**Urine lipids in human Alport syndrome compared with healthy controls (negative-ion LC-MS)**

Alport syndrome is caused by mutations in the type IV collagen genes COL4A3, COL4A4 or COL4A5, which weaken the glomerular basement membrane and lead to blood in the urine and progressive kidney disease. Urine from patients with the autosomal dominant or X-linked form was compared with urine from healthy volunteers. Lipids were measured by reversed-phase liquid chromatography and time-of-flight mass spectrometry in negative ion mode.

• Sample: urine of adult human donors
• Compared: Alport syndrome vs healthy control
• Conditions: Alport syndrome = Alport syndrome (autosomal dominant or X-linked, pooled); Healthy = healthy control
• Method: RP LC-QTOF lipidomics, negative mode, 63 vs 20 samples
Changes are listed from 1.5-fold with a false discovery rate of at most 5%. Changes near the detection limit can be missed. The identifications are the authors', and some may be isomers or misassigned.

Of 86 compounds tested, 2 were higher and 5 lower in “Alport syndrome” than in “Healthy”.

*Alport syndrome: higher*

| compound | fold | same direction in |
| --- | --- | --- |
| LPC 18:2 | 4.2-fold | 56/63 |
| FA 20:3 | 1.7-fold | 57/63 |

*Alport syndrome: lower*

| molecule | fold | same direction in |
| --- | --- | --- |
| FA 20:5;2O | 4.2-fold | 57/63 |
| HexCer 18:0;O3/24:0 | 2.1-fold | 58/63 |
| PE O-16:1_20:4 | 2-fold | 58/63 |
| HexCer 18:0;O3/22:0;O | 1.6-fold | 60/63 |
| HexCer 16:0;O3/24:0;(2OH) | 1.6-fold | 60/63 |

LPC 18:2 was higher in Alport urine. An oxygenated eicosapentaenoic acid (FA 20:5;2O) and three hydroxylated hexosylceramides were lower. The structural annotations of the oxygenated fatty acid and the hexosylceramides are tentative.